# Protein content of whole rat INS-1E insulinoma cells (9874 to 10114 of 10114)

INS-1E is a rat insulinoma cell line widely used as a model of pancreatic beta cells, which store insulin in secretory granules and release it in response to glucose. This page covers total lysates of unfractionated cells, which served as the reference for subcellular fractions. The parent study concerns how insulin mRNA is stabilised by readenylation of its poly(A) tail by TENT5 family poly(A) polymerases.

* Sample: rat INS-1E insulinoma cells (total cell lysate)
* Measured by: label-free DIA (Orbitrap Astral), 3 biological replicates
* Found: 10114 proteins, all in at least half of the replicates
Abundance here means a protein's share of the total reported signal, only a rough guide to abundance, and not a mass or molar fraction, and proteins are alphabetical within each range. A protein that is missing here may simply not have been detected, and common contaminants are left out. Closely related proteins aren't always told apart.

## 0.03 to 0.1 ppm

| symbol | description |
| --- | --- |
| Ankra2 | Ankyrin repeat family A member 2 like 1 |
| Arhgap29 | Rho GTPase-activating protein 29 |
| Btbd3 | BTB domain containing 3 |
| C2cd4a | C2 calcium-dependent domain containing 4A |
| C5h8orf34 | Similar to human chromosome 8 open reading frame 34 |
| Camk1g | Calcium/calmodulin-dependent protein kinase type 1G |
| Ccdc15 | Solute carrier family 37 member 2 |
| Ccdc28a | Coiled-coil domain containing 28A |
| Ccdc28b | Coiled coil domain containing 28B |
| Cipc | CLOCK-interacting pacemaker |
| Cnksr2 | Connector enhancer of kinase suppressor of Ras 2 |
| Col3a1 | Collagen alpha-1(III) chain |
| Cpap | Centrosomal P4.1-associated protein |
| Cpb2 | Carboxypeptidase B2 |
| Creg2 | Cellular repressor of E1A-stimulated genes 2 |
| Cyp2c55 | Cytochrome P450 |
| Cys1 | Cystin 1 |
| Dcaf12 | DDB1- and CUL4-associated factor 12 |
| Depdc1b | DEP domain-containing protein 1B |
| Dner | Delta and Notch-like epidermal growth factor-related receptor |
| Doc2b | Double C2-like domain-containing protein beta |
| Eda | Ectodysplasin-A |
| Egr1 | Early growth response protein 1 |
| Enox1 | Ecto-NOX disulfide-thiol exchanger 1 |
| ENSRNOG00000065440 | Uncharacterized protein |
| ENSRNOG00000066096 | Zinc finger protein 431 like 5 |
| Entrep1 | Endosomal transmembrane epsin interactor 1 |
| Ets2 | ETS proto-oncogene 2, transcription factor |
| F8 | Coagulation factor VIII |
| Fam184b | Family with sequence similarity 184, member B |
| Fbp2 | Fructose-1,6-bisphosphatase isozyme 2 |
| Fgfr1 | Fibroblast growth factor receptor |
| Gadd45g | Growth arrest and DNA damage-inducible protein GADD45 gamma |
| Gcgr | Glucagon receptor |
| Gtf3a | Transcription factor IIIA |
| Hoxc6 | Homeo box C6 |
| Hyls1 | HYLS1, centriolar and ciliogenesis associated |
| Il18 | Interleukin-18 |
| Itpka | Inositol-trisphosphate 3-kinase A |
| Kcnc3 | Voltage-gated potassium channel KCNC3 |
| Klf5 | KLF transcription factor 5 |
| Lrp10 | LDL receptor related protein 10 |
| Lypd1 | Ly6/PLAUR domain-containing protein 1 |
| Nell2 | Protein kinase C-binding protein NELL2 |
| Nfe2l1 | Endoplasmic reticulum membrane sensor NFE2L1 |
| Nkd2 | Protein naked cuticle homolog |
| Nlgn1 | Neuroligin-1 |
| Nr3c2 | Mineralocorticoid receptor |
| Nrip1 | Nuclear receptor interacting protein 1 |
| Oas1a | 2'-5' oligoadenylate synthase |
| Pabpc1l | Poly(A) binding protein, cytoplasmic 1-like |
| Pdgfra | Platelet-derived growth factor receptor alpha |
| Per2 | Period circadian protein homolog 2 |
| Pla2g4e | Phospholipase A2 |
| Polr3k | RNA polymerase III subunit K |
| Pou6f1 | POU domain protein |
| Ppp1r26 | Protein phosphatase 1, regulatory subunit 26 |
| Rab40b | small monomeric GTPase |
| Rarg | Retinoic acid receptor, gamma |
| Ripk4 | Receptor-interacting serine/threonine-protein kinase 4 |
| Rnf11 | RING finger protein 11 |
| Rnf217 | RBR-type E3 ubiquitin transferase |
| Rpp21 | Ribonuclease P/MRP subunit p21 |
| RT1-S2 | RT1 class I, S2 |
| Sav1 | Protein salvador homolog 1 |
| Sbno2 | Protein strawberry notch homolog 2 |
| Septin4 | Septin-4 |
| Setmar | Histone-lysine N-methyltransferase SETMAR |
| Sez6l | Seizure related 6 homolog like |
| Sh3bp2 | SH3-domain binding protein 2 |
| Slc9a2 | Sodium/hydrogen exchanger 2 |
| Slc9b2 | Solute carrier family 9 member B2 |
| Slitrk3 | SLIT and NTRK-like family, member 3 |
| Spopl | Speckle type BTB/POZ protein like |
| Steap2 | STEAP2 metalloreductase |
| Synj2 | Synaptojanin-2 |
| Tbkbp1 | TANK-binding kinase 1-binding protein 1 |
| Tet3 | Methylcytosine dioxygenase TET |
| Tirap | Toll/interleukin-1 receptor domain-containing adapter protein |
| Tmem178b | Transmembrane protein 178B |
| Tmem198 | Transmembrane protein 198 |
| Tmem50a | Transmembrane protein 50A |
| Tns1 | Tensin 1 |
| Usf3 | Upstream transcription factor family member 3 |
| Vwce | von Willebrand factor C and EGF domain-containing protein |
| Zcchc24 | Zinc finger CCHC-type containing 24 |
| Zdhhc18 | Palmitoyltransferase ZDHHC18 |
| Zfp1 | Zinc finger protein 1 |
| Zfp763 | Zinc finger protein 763 |
| Zfp865 | Zinc finger protein 865 |
| Zfp964 | Zinc finger protein 964 |
| ZNF418 | Zinc finger protein 418 |
| Znf76 | Zinc finger protein 76 |

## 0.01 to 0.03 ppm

| symbol | protein name |
| --- | --- |
| A0ABK0L4K9 | Nucleic acid binding protein |
| Abcd4 | ATP binding cassette subfamily D member 4 |
| Adamts10 | A disintegrin and metalloproteinase with thrombospondin motifs 10 |
| Adcy1 | Adenylate cyclase type 1 |
| Adgrb3 | Adhesion G protein-coupled receptor B3 |
| Adipor2 | Adiponectin receptor 2 |
| Aox1 | Aldehyde oxidase 1 |
| Ar | Androgen receptor |
| Arl4a | ADP-ribosylation factor-like protein 4A |
| Asb8 | Ankyrin repeat and SOCS box protein 8 |
| Atf4 | Cyclic AMP-dependent transcription factor ATF-4 |
| Bcl11a | BCL11 transcription factor A |
| Bicdl2 | BICD family-like cargo adapter 2 |
| C2h3orf80 | Similar to human chromosome 3 open reading frame 80 |
| Cacng8 | Voltage-dependent calcium channel gamma-8 subunit |
| Cckar | Cholecystokinin receptor type A |
| Cdc42ep3 | CDC42 effector protein 3 |
| Cdk14 | Cyclin-dependent kinase 14 |
| Cdk5r1 | Cyclin-dependent kinase 5 activator 1 |
| Cdon | Cell adhesion molecule-related/down-regulated by oncogenes |
| Cep95 | Centrosomal protein of 95 kDa |
| Cfhr4 | Complement factor H-related 4 |
| Cflar | CASP8 and FADD-like apoptosis regulator |
| Clec11a | C-type lectin domain family 11 member A |
| Coa6 | Cytochrome c oxidase assembly factor 6 |
| Crebl2 | cAMP-responsive element-binding protein-like 2 |
| Dab2 | Disabled homolog 2 |
| Dclre1c | Protein artemis |
| Dcxr | L-xylulose reductase |
| Dok6 | Docking protein 6 |
| Edil3 | EGF like repeats and discoidin domains 3 |
| Elk1 | ETS domain-containing protein Elk-1 |
| Fbn1 | Fibrillin 1 |
| Flrt3 | Leucine-rich repeat transmembrane protein FLRT3 |
| Fmn1 | Formin 1 |
| Foxn3 | Forkhead box protein N3 |
| Fzd9 | Frizzled-9 |
| Grm4 | Metabotropic glutamate receptor 4 |
| Hnf4g | Hepatocyte nuclear factor 4, gamma |
| Ift43 | Intraflagellar transport 43 |
| Ildr1 | Immunoglobulin-like domain containing receptor 1 |
| Jakmip3 | Janus kinase and microtubule interacting protein 3 |
| Kctd8 | Potassium channel tetramerization domain containing 8 |
| Klf2 | Krueppel-like factor 2 |
| Klf3 | KLF transcription factor 3 |
| Klhl28 | Kelch-like family member 28 |
| Klhl36 | Kelch-like protein 36 |
| Lmtk3 | Lemur tyrosine kinase 3 |
| Lrp3 | LDL receptor related protein 3 |
| Map3k9 | Mitogen-activated protein kinase kinase kinase |
| Mbd4 | Methyl-CpG-binding domain protein 4 |
| Mex3b | Mex-3 RNA binding family member B |
| Mgarp | Mitochondria-localized glutamic acid-rich protein |
| Mogat3 | Acyltransferase |
| Mras | Muscle RAS oncogene homolog |
| Mycl | MYCL proto-oncogene, bHLH transcription factor |
| Npr2 | Atrial natriuretic peptide receptor 2 |
| Nr4a1 | Nuclear receptor subfamily 4, group A, member 1 |
| Nudt18 | 8-oxo-dGDP phosphatase NUDT18 |
| Pag1 | Phosphoprotein associated with glycosphingolipid-enriched microdomains 1 |
| Palm3 | Paralemmin 3 |
| Pcdhb8 | Protocadherin beta 8 |
| Plekhg1 | Pleckstrin homology and RhoGEF domain containing G1 |
| Polh | DNA polymerase eta |
| Ppp1r17 | G-substrate phosphatase inhibitor |
| Ptprm | protein-tyrosine-phosphatase |
| Rapgefl1 | Rap guanine nucleotide exchange factor like 1 |
| Rims4 | Regulating synaptic membrane exocytosis protein 4 |
| Rnf111 | Ring finger protein 111 |
| Rnpepl1 | Arginyl aminopeptidase like 1 |
| Runx1t1 | RUNX1 partner transcriptional co-repressor 1 |
| Samd10 | Sterile alpha motif domain containing 10 |
| Scand1 | SCAN domain-containing protein 1 |
| Slc22a5 | Organic cation/carnitine transporter 2 |
| Slitrk2 | SLIT and NTRK-like family, member 2 |
| Spns2 | SPNS lysolipid transporter 2, sphingosine-1-phosphate |
| Tbccd1 | TBCC domain-containing protein 1 |
| Tbx15 | T-box transcription factor 15 |
| Tmc6 | Transmembrane channel-like protein |
| Tmem121b | Transmembrane protein 121B |
| Tmem268 | Transmembrane protein 268 |
| Tob2 | Transducer of ERBB2, 2 |
| Tp53 | Cellular tumor antigen p53 |
| Traip | TRAF-interacting protein |
| Trim34 | Tripartite motif-containing 34 |
| Trmo | tRNA (adenine(37)-N6)-methyltransferase |
| Unkl | Unk like zinc finger |
| Usp21 | Ubiquitin carboxyl-terminal hydrolase 21 |
| Vcf1 | VCP nuclear cofactor family member 1 |
| Ydjc | Carbohydrate deacetylase |
| Zbtb34 | Zinc finger and BTB domain containing 34 |
| Zdhhc9 | Palmitoyltransferase |
| Zfp248 | Zinc finger protein 248 |
| Zfp619 | Zinc finger protein 619 |
| Zfp64 | Zinc finger protein 64 |
| Zfp712 | Zinc finger protein 712 |
| Zfp748-ps1 | Zinc finger protein 748, pseudogene 1 |
| Zfp839 | Zinc finger protein 839 |
| Zfp951 | Zinc finger protein 951 |

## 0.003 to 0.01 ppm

| gene name | description |
| --- | --- |
| Adgrg2 | Adhesion G-protein coupled receptor G2 |
| Ankar | Ankyrin and armadillo repeat containing |
| Ankrd13b | Ankyrin repeat domain 13B |
| Arid3b | AT-rich interactive domain-containing protein 3 |
| Atf3 | Cyclic AMP-dependent transcription factor ATF-3 |
| Axin2 | Axin-2 |
| Bbs12 | Bardet-Biedl syndrome 12 |
| Bend4 | BEN domain containing 4 |
| Camk2n1 | Calcium/calmodulin-dependent protein kinase II inhibitor 1 |
| Capn10 | Calpain-10 |
| Cdc14b | Cell division cycle 14B |
| Cdhr1 | Cadherin-related family member 1 |
| Dcaf12l2 | DDB1 and CUL4 associated factor 12-like 2 |
| Dusp5 | Dual specificity protein phosphatase 5 |
| Fam13c | Family with sequence similarity 13, member C |
| Fkbp2l1 | FKBP prolyl isomerase 2 like 1 |
| Ginm1 | Glycosylated integral membrane protein 1 |
| Gprin2 | G protein regulated inducer of neurite outgrowth 2 |
| Klf8 | KLF transcription factor 8 |
| Letm2 | LETM1 domain-containing protein LETM2, mitochondrial |
| LOC134486336 | Ewing's tumor-associated antigen 1 |
| Med9 | Mediator of RNA polymerase II transcription subunit 9 |
| Nid2 | Nidogen-2 |
| Ninl | Ninein-like protein |
| Nrtn | Neurturin |
| Psd2 | Pleckstrin and Sec7 domain containing 2 |
| Rbfox1 | RNA binding protein fox-1 homolog 1 |
| Rfwd3 | RING-type E3 ubiquitin transferase |
| Rnf186 | RING-type E3 ubiquitin transferase |
| Samd12 | Sterile alpha motif domain containing 12 |
| Slc25a38 | Mitochondrial glycine transporter |
| Slc35f2 | Solute carrier family 35, member F2 |
| Slc40a1 | Ferroportin |
| Slco4c1 | Solute carrier organic anion transporter family member |
| Tmem74b | Transmembrane protein 74B |
| Trpm4 | Transient receptor potential cation channel subfamily M member 4 |
| Tspan5 | Tetraspanin-5 |
| Usp49 | Ubiquitin carboxyl-terminal hydrolase |
| Zcchc3 | Zinc finger CCHC-type containing 3 |
| Zfp612 | Zinc finger protein 612 |
| Zfp658 | Zinc finger protein 658 |
| Zfp866 | Zinc finger protein 866 |
| Zswim5 | Zinc finger, SWIM-type containing 5 |

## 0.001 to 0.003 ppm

| gene name | protein |
| --- | --- |
| Batf3 | Basic leucine zipper ATF-like transcription factor 3 |
| Ccn3 | CCN family member 3 |
| Kcnj3 | G protein-activated inward rectifier potassium channel 1 |
| Pemt | Phosphatidylethanolamine N-methyltransferase |
| Sh3bgr | SH3 domain binding glutamate-rich protein |
| Zfp526 | Zinc finger protein 526 |